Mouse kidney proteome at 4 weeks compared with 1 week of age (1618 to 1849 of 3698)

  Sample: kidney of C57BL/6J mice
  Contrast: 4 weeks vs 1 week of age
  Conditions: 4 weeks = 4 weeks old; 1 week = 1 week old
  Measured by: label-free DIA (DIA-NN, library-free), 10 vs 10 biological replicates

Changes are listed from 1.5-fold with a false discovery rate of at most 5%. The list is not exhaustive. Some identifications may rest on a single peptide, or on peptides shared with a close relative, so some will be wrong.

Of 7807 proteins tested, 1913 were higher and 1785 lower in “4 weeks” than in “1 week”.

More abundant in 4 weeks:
gene_name	factor
Abcb8	2.5-fold
Dpyd	2.5-fold
Samm50	2.5-fold
Timmdc1	2.5-fold
A1cf	2.5-fold
Cyp2d22	2.5-fold
Coq5	2.5-fold
Vdac1	2.4-fold
Tti2	2.4-fold
Sephs2	2.4-fold
Mthfsl	2.4-fold
Ankrd31	2.4-fold
Abcb7	2.4-fold
C1qa	2.4-fold
Hsd3b6	2.4-fold
Epha1	2.4-fold
TCAIM	2.4-fold
Iba57	2.4-fold
Zfp13	2.4-fold
Prkcz	2.4-fold
Myo19	2.4-fold
Txnrd2	2.4-fold
Ehd4	2.4-fold
Mettl26	2.4-fold
P33monox	2.4-fold
Nmrk1	2.4-fold
Gm56451	2.4-fold
Ghitm	2.4-fold
Abcc3	2.4-fold
Coa6	2.4-fold
Slc25a51	2.4-fold
Prodh2	2.4-fold
Kcnj10	2.4-fold
Acaca	2.4-fold
Pdzk1ip1	2.4-fold
Tufm	2.4-fold
Timm9	2.4-fold
Atp5f1e	2.4-fold
Oxld1	2.4-fold
Fam234a	2.4-fold
Slc46a1	2.4-fold
Hsd17b4	2.4-fold
Aadac	2.4-fold
Cltb	2.4-fold
Espn	2.4-fold
Slc25a31	2.4-fold
Decr2	2.4-fold
Mcur1	2.4-fold
Pgam2	2.4-fold
Krt80	2.4-fold
Ugt8	2.4-fold
Pgk1	2.4-fold
Pcbd2	2.4-fold
Mtx3	2.4-fold
Map3k15	2.4-fold
Ttc39c	2.4-fold
Igtp	2.4-fold
Shmt1	2.4-fold
Sdhaf1	2.4-fold
Akr7a2	2.4-fold
Timm22	2.4-fold
Pex11g	2.4-fold
Hsph1	2.4-fold
Myo7b	2.4-fold
Cnnm2	2.4-fold
Clcn5	2.4-fold
Wnk4	2.4-fold
Coasy	2.4-fold
Aldh5a1	2.4-fold
Hspe1	2.4-fold
Mastl	2.3-fold
Sod1	2.3-fold
Pls1	2.3-fold
Pura	2.3-fold
Atp6v1a	2.3-fold
Dnm1	2.3-fold
Lonp1	2.3-fold
Ca5b	2.3-fold
Ifit1bl1	2.3-fold
Txn2	2.3-fold
Fdxr	2.3-fold
Ppp1r1a	2.3-fold
Sco2	2.3-fold
Chp1	2.3-fold
Ak1	2.3-fold
Ptges2	2.3-fold
Atp6v1e1	2.3-fold
Coq4	2.3-fold
Gramd1b	2.3-fold
Hspd1	2.3-fold
Ptprk	2.3-fold
Slc7a8	2.3-fold
Usp12	2.3-fold
Acot8	2.3-fold
Smg1	2.3-fold
Hspa4l	2.3-fold
Ggact	2.3-fold
Folr1	2.3-fold
Dmac1	2.3-fold
Fam185a	2.3-fold
Idnk	2.3-fold
Sirt4	2.3-fold
Got2	2.3-fold
H2-Q4	2.3-fold
Adap1	2.3-fold
Slc25a23	2.3-fold
Cmah	2.3-fold
Ggt1	2.3-fold
Sat2	2.3-fold
Abhd2	2.3-fold
Ccdc51	2.3-fold
Sepsecs	2.3-fold
Slc2a2	2.3-fold
Ntn4	2.3-fold
Prr15l	2.3-fold
Hsd17b10	2.3-fold

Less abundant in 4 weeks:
symbol	factor
Plac8	2-fold
Srrm1	2-fold
Pdcd4	2-fold
Septin10	2-fold
Mcmbp	2-fold
Zgpat	2-fold
Abl2	2-fold
Spmap2l	2-fold
Wapl	2-fold
Zfp82	2-fold
Nudcd1	2-fold
Nelfa	2-fold
Rbm15	2-fold
Acp2	2-fold
Ddx39b	2-fold
Atad2b	1.9-fold
Srsf5	1.9-fold
Bok	1.9-fold
Gtf3c4	1.9-fold
Gdpd1	1.9-fold
Spag7	1.9-fold
Evl	1.9-fold
Mmtag2	1.9-fold
Emd	1.9-fold
Gulp1	1.9-fold
Numa1	1.9-fold
Wdr6	1.9-fold
Snrpe	1.9-fold
Emid1	1.9-fold
Srm	1.9-fold
Kdm1a	1.9-fold
Supt4h1a/Supt4h1b	1.9-fold
Ctcf	1.9-fold
Tbl3	1.9-fold
Morf4l2	1.9-fold
Pafah1b3	1.9-fold
Nelfe	1.9-fold
Grwd1	1.9-fold
Terf2	1.9-fold
Nop58	1.9-fold
Zrsr2	1.9-fold
Cdk19	1.9-fold
Arl2bp	1.9-fold
Clca3a1	1.9-fold
Iglc1	1.9-fold
Hdac1	1.9-fold
Rin2	1.9-fold
Wfikkn2	1.9-fold
Kank4	1.9-fold
Rbm28	1.9-fold
Zc3hc1	1.9-fold
Ccar2	1.9-fold
Poldip3	1.9-fold
Pop4	1.9-fold
Max	1.9-fold
Ppp1r10	1.9-fold
Polr3f	1.9-fold
Cmtm7	1.9-fold
Usf1	1.9-fold
Snrnp27	1.9-fold
Egflam	1.9-fold
Xrn2	1.9-fold
Ednrb	1.9-fold
Cspg4	1.9-fold
Tcaf2	1.9-fold
Yap1	1.9-fold
Zbtb1	1.9-fold
Snw1	1.9-fold
Ppp1r1b	1.9-fold
Polr2f	1.9-fold
Vrk2	1.9-fold
Col15a1	1.9-fold
Ppp1r18	1.9-fold
Hnrnpab	1.9-fold
Fblim1	1.9-fold
Qrich1	1.9-fold
Abitram	1.9-fold
Llph	1.9-fold
Robo2	1.9-fold
Srsf3	1.9-fold
Tes	1.9-fold
Traf3ip2	1.9-fold
Cfdp1	1.9-fold
Taf5	1.9-fold
Zftraf1	1.9-fold
Hnrnpl	1.9-fold
Ppp4r2	1.9-fold
Kif2a	1.9-fold
Arhgef10	1.9-fold
Scnn1b	1.9-fold
Snrpd3	1.9-fold
Nifk	1.9-fold
Terf2ip	1.9-fold
Bod1l	1.9-fold
Tnpo2	1.9-fold
Xrcc1	1.9-fold
Slc7a5	1.9-fold
Hs2st1	1.9-fold
Ipo8	1.9-fold
Dpy19l1	1.9-fold
Gtf2a1	1.9-fold
Pwp1	1.9-fold
Rrp8	1.9-fold
Taf5l	1.9-fold
Creb1	1.9-fold
Sin3a	1.9-fold
Snx33	1.9-fold
Lrtm2	1.9-fold
Srbd1	1.9-fold
Eif2ak3	1.9-fold
Wbp11	1.9-fold
Lgals9	1.9-fold
Ddx41	1.9-fold
Rbm22	1.9-fold
Dnmbp	1.9-fold
Ipo9	1.9-fold